Homo sapiens ANXA8, Annexin A8

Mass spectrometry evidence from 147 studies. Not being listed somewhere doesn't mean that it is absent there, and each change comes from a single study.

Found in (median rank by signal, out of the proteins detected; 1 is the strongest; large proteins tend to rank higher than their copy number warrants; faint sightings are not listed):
- H226 cells	no. 140 of 3100 (1 study)
- SW1990 cells	no. 220 of 7000 (1 study)
- N/TERT keratinocytes	no. 200 of 4700 (1 study)
- bronchial epithelial cells (Homo sapiens with Severe acute respiratory syndrome-related coronavirus)	no. 230 of 5400 (1 study)
- bronchial epithelial cells (Homo sapiens with Severe acute respiratory syndrome coronavirus 2)	no. 260 of 5400 (1 study)
- RT-112 cells	no. 210 of 2600 (2 studies, 140 to 280)
- pancreatic ductal adenocarcinoma cells	no. 160 of 1400 (1 study)
- HaCaT cells	no. 210 of 2300 (8 studies, middle half 200 to 360)
- keratinocytes	no. 310 of 4100 (6 studies, 210 to 2300)
- organotypic epidermis	no. 410 of 6700 (1 study)
- epidermis	no. 220 of 1900 (3 studies, 150 to 490)
- HGEK-16 gingival keratinocytes (Homo sapiens with Aggregatibacter actinomycetemcomitans)	no. 320 of 3300 (1 study)
- nasal epithelium ALI culture (Homo sapiens with Severe acute respiratory syndrome coronavirus 2)	no. 390 of 4300 (1 study)
- T24 cells	no. 470 of 6100 (2 studies, 19 to 920)
- head and neck squamous cell carcinoma tumor	no. 610 of 9200 (1 study)
- HGEK-16 gingival keratinocytes (Homo sapiens with Aggregatibacter aphrophilus with Aggregatibacter actinomycetemcomitans)	no. 370 of 3300 (1 study)
- stratum corneum	no. 410 of 3500 (1 study)
- gingival crevicular fluid	no. 210 of 880 (1 study)
- HGEK-16 gingival keratinocytes (Homo sapiens with Aggregatibacter aphrophilus)	no. 400 of 3300 (1 study)
- nasal epithelium ALI culture	no. 480 of 4300 (1 study)
- GAMG cells	no. 590 of 6600 (1 study)
- cervix	no. 160 of 460 (1 study)
- HGEK-16 gingival keratinocytes	no. 410 of 3100 (1 study)
- amnion	no. 340 of 2100 (1 study)
- Capan-2 cells	no. 540 of 4900 (1 study)
- urothelial tumor cells	no. 490 of 3700 (1 study)
- SCaBER cells	no. 640 of 5400 (1 study)
- OVCAR-8 cells	no. 710 of 6000 (3 studies, 710 to 1200)
- vagina (microbial community with Homo sapiens)	no. 210 of 520 (1 study)
- bronchial epithelial cells	no. 640 of 4600 (2 studies, 210 to 1100)
- MCF10A cells	no. 710 of 5600 (9 studies, middle half 410 to 1000)
- SQ20B cells	no. 550 of 3200 (1 study)
- urothelial tumoroids	no. 600 of 3800 (1 study)
- SCC13 cells	no. 670 of 4400 (1 study)
- luminal progenitor cells	no. 810 of 5800 (1 study)
- tumor interstitial fluid	no. 510 of 2200 (1 study)
- A431/CCKBR cells	no. 660 of 3500 (1 study)
- EGI-1 cells	no. 850 of 5800 (1 study)
- stem cell-derived cardiomyocyte aggregates	no. 700 of 4000 (1 study)
- uterine fluid	no. 550 of 2400 (1 study)
- visceral adipose tissue	no. 470 of 1600 (1 study)
- sputum	no. 560 of 2000 (1 study)
- SCC-25 cells	no. 720 of 3300 (1 study)
- gingiva	no. 500 of 1400 (1 study)
- HBEC3-KT cells	no. 890 of 4600 (1 study)
- skin	no. 720 of 2800 (5 studies, 230 to 1800)
- esophagus	no. 1000 of 5800 (3 studies, 220 to 3900)
- Hs 766T cells	no. 680 of 2100 (1 study)
- saliva	no. 470 of 980 (2 studies, 430 to 520)
- CuFi-5 cells	no. 940 of 3700 (1 study)
- MDA-MB-468 cells	no. 1200 of 6200 (2 studies, 670 to 1800)
- epidermal keratinocytes	no. 880 of 2900 (3 studies, 180 to 1600)
- SCC61 cells	no. 1000 of 3300 (1 study)
- tear fluid	no. 880 of 2500 (2 studies, 800 to 960)
- esophageal epithelium	no. 900 of 2500 (1 study)
- skin organoid epidermis	no. 1500 of 7100 (1 study)
- N/TERT-1 keratinocytes	no. 1500 of 6900 (1 study)
- HPNE cells	no. 1300 of 4900 (1 study)
- H292 cells	no. 820 of 1700 (1 study)
- SUM159PT cells	no. 1700 of 6000 (4 studies, 760 to 3600)
- pancreatic ductal adenocarcinoma xenograft (Homo sapiens with Mus musculus)	no. 1100 of 2800 (1 study)
- BPH1 cells	no. 870 of 1600 (1 study)
- urinary bladder	no. 1600 of 4600 (1 study)
- SiHa cells	no. 910 of 1400 (1 study)
- JSQ-3 cells	no. 1400 of 3300 (1 study)
- HSC-6 cells	no. 1400 of 3200 (1 study)
- VM-Cub-1 cells	no. 1200 of 2400 (1 study)
- cholangiocytes	no. 2200 of 7500 (1 study)
- bile duct	no. 1700 of 4600 (1 study)
- OKF6/TERT1 cells	no. 1700 of 4100 (1 study)
- NB4 cells	no. 2100 of 6000 (1 study)
- dental plaque (microbial community with Homo sapiens)	no. 1400 of 2500 (1 study)
- bladder cancer cell lines	no. 2000 of 4900 (1 study)
- NCI-H292 cells	no. 1300 of 2000 (1 study)
- tonsil	no. 1400 of 2200 (1 study)
- NCI-H1650 cells	no. 1700 of 3300 (1 study)
- oral squamous cell carcinoma	no. 2000 of 4600 (1 study)
- MDA-MB-231 cells	no. 2400 of 5900 (5 studies, 2100 to 3800)
- MFM223 and MDA-MB-231 cells	no. 2700 of 6900 (1 study)
- teratoma	no. 2000 of 3400 (1 study)
- BeWo b30 cells	no. 2000 of 3300 (1 study)
- A431 cells	no. 3200 of 7900 (3 studies, 1000 to 4800)
- transplanted colon organoids	no. 3000 of 6700 (1 study)
- intracellular in epithelial cells (Pseudomonas aeruginosa with Homo sapiens)	no. 2500 of 4200 (1 study)
- 1321N1 cells	no. 4000 of 11000 (1 study)
- SNU-C5 cells (Homo sapiens with Escherichia coli)	no. 4100 of 9100 (1 study)
- SK-BR-3 cells	no. 3200 of 5600 (1 study)
- placenta barrier model	no. 3700 of 7000 (1 study)
- liver	no. 3500 of 6300 (2 studies, 2600 to 4300)
- SNU-C5 cells	no. 4000 of 8000 (1 study)
- lung tumor	no. 3600 of 6600 (2 studies, 3100 to 4200)
- urothelial cells	no. 4000 of 7500 (1 study)
- colon organoids	no. 4100 of 7500 (1 study)
- urothelial cells (Homo sapiens with BK polyomavirus)	no. 4100 of 7500 (1 study)
- MDA-MB-231-LM2 cells	no. 3600 of 5600 (1 study)
- NCI-H1975 cells	no. 4400 of 7900 (1 study)
- BT-20 cells	no. 4500 of 8100 (1 study)
- U2OS cells	no. 4000 of 6400 (1 study)
- T47D cells	no. 3800 of 5600 (1 study)
- BT-474 cells	no. 3900 of 5600 (1 study)
- OECM-1 cells	no. 4500 of 6700 (1 study)
- cancer cell lines	no. 4600 of 6600 (1 study)
- lung	no. 5300 of 7800 (2 studies, 3000 to 7500)

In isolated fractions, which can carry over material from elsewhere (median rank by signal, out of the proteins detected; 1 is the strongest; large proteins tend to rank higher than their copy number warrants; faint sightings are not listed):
- MT-2 cells, extracellular vesicles (Homo sapiens with human T-lymphotropic virus 1)	no. 51 of 570 (1 study)
- HBEC34-KT cells, culture medium	no. 160 of 5000 (1 study)
- keratinocytes, culture medium	no. 120 of 1600 (1 study)
- HBEC3-KT cells, culture medium	no. 66 of 460 (1 study)
- HIPEC cells, extracellular vesicles (Homo sapiens with Human betaherpesvirus 5)	no. 210 of 2300 (1 study)
- salivary pellicle, pellicle	no. 99 of 450 (1 study)
- HPDE cells, culture medium	no. 220 of 2000 (1 study)
- HIPEC cells, extracellular vesicles	no. 250 of 2200 (1 study)
- skin, cellular extract	no. 220 of 1500 (1 study)
- DOK cells, migrasomes	no. 310 of 2300 (1 study)
- H1975 cells, culture medium	no. 190 of 640 (1 study)
- bronchial epithelial cells, mucus	no. 560 of 4000 (1 study)
- keratinocytes, integrin adhesion complexes	no. 360 of 1500 (1 study)
- nasal epithelial cells, mucus	no. 600 of 4000 (1 study)
- 16HBE14o- cells, microvesicles	no. 650 of 3800 (1 study)
- 16HBE14o- cells, microvesicles (Homo sapiens with Mycobacteroides abscessus)	no. 870 of 4500 (1 study)
- plasma cells, cell surface	no. 900 of 3500 (1 study)

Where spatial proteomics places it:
- cytosol	HaCaT cells, CFBE41o- cells

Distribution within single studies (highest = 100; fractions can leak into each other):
- pleura cancer cell lines 100, upper aerodigestive tract cancer cell lines 97, urinary tract cancer cells 87, esophagus cancer cell lines 81, down to soft tissue cancer cell lines 11
- PH5CH hepatocytes 100, SNU-182 cells 57, SNU-387 cells 23, PLC/PRF/5 cells 2, down to HLE cells 1
- A431 cells 100, NCI-H1975 cells 47
- SW1990 cells 100, HPAC cells 1
- GAMG cells 100, A549 cells 74, U2OS cells 5, K562 cells 1, down to HepG2 cells 1
- PH5CH cells 100, SNU-182 cells 57, PH5CH-LTm cells 47, PH5CM-LTb1 cells 32, down to HLE cells 1
- MCF10A cells 100, MDA-MB-231 cells 1, BT-549 cells 1

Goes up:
- human A431 epidermoid carcinoma cells; gefitinib (48 h) vs untreated, both with control siRNA: 1.4-fold (n=3)
- human A431 epidermoid carcinoma cells; gefitinib (48 h) vs untreated, both with BCL6 siRNA: 1.5-fold (n=3)
- human A549 cells; NS1 G184R vs NS1 G184 virus (dsRNA-binding mutant, F103/M106 background): 1.6-fold (n=6)
- albumin-depleted amniotic fluid from pregnant women; about 31-33 weeks vs about 20 weeks of gestation: 1.4-fold (n=7)
- human CRL-1620 brain cancer cells; Plasmax vs DMEM culture medium: quantified only in Plasmax (n=3)
- cultured human cells; FBL knockdown vs scrambled control, 48 h: 1.3-fold (n=3)
- cultured human cells; FBL knockdown vs scrambled control, 96 h: 1.4-fold (n=3)
- human HaCaT keratinocyte cell line; conditioned medium from UVA-irradiated NHEK vs from non-irradiated NHEK: 1.5-fold (n=7)
- early-stage non-small cell lung cancer tumours; squamous cell carcinoma vs adenocarcinoma: 4.2-fold (n=32)
- human MCF10A cells; TGF-β1 (10 days) vs untreated: 1.4-fold (n=2)
- full-thickness skin biopsies from leg wounds of healthy older adults; 7 days after wounding vs 1 day after wounding: 1.6-fold (n=14)
- human SKOV3-IP1 ovarian cancer cells; 500 nM decitabine vs untreated: 1.9-fold (n=3)

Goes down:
- human 22Rv1 prostate cancer cells vs human RWPE-1 benign prostate epithelial cells; 22Rv1 prostate cancer cells vs benign RWPE-1 cells, both in MEM: 55-fold (n=3)
- human A1847 ovarian cancer cells; dBET6-resistant vs parental: quantified only in parental (n=4)
- human A1847 ovarian cancer cells; thalidomide-degrader-resistant vs parental: quantified only in parental (n=4)
- human BT-549 breast cancer cells vs human MCF-10A breast epithelial cells; BT-549 triple-negative breast cancer cells vs non-tumorigenic MCF-10A cells: 240-fold (n=9)
- pan-cytokeratin-positive keratinocytes laser-microdissected from FFPE skin biopsies of people; toxic epidermal necrolysis vs healthy skin: 1.9-fold (n=5)
- human HCC827 lung adenocarcinoma cells; gefitinib-resistant HCC827/GR vs parental HCC827: 7.1-fold (n=3)
- fresh-frozen tumour tissue from patients with liver or bile duct cancers; hepatocellular carcinoma vs intrahepatic cholangiocarcinoma on normal liver: 5.1-fold (n=6)
- human LNCaP prostate cancer cells vs human RWPE-1 benign prostate epithelial cells; LNCaP prostate cancer cells vs benign RWPE-1 cells, both in MEM: 65-fold (n=3)
- human MDA-MB-231 breast cancer cells vs human MCF-10A breast epithelial cells; MDA-MB-231 triple-negative breast cancer cells vs non-tumorigenic MCF-10A cells: 190-fold (n=9)
- human PC3 prostate cancer cells vs human RWPE-1 benign prostate epithelial cells; PC3 prostate cancer cells vs benign RWPE-1 cells, both in MEM: quantified only in RWPE-1 MEM (n=3)
- human SUM159 breast cancer cells; MZ1-resistant vs parental: 2.3-fold (n=4)
- PMA-differentiated human THP-1 macrophages vs human THP-1 cells; PMA-differentiated M0 macrophages vs undifferentiated THP-1 monocytes: 1.6-fold (n=3)
- human UM-Chor1 chordoma cells expressing Cas9; TBXT-inhibiting DARPin D4 vs control DARPin E3_5, both with non-targeting sgRNA: 5-fold (n=3)
- human UM-Chor1 chordoma cells expressing Cas9; TBXT-inhibiting DARPin D4 vs control DARPin E3_5, both with IGFBP3 knockout: 4.3-fold (n=3)
- visceral abdominal adipose tissue of adults; severe obesity vs non-obese controls: 1.7-fold (n=16)

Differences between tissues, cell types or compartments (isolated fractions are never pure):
- Homo sapiens culture medium; amniotic mesenchymal stem cell medium vs amniotic epithelial cell medium: quantified only in hAEC medium (n=3)
- Homo sapiens; cultured fibroblasts vs cultured keratinocytes: quantified only in keratinocytes (n=5)
- Homo sapiens; HepG2 cells vs PH5CH hepatocytes: quantified only in PH5CH (n=3)
- Homo sapiens; HLE cells vs PH5CH hepatocytes: 500-fold lower (n=3)
- Homo sapiens; SCC-25 cells vs HSC-6 cells: 2.7-fold higher (n=3)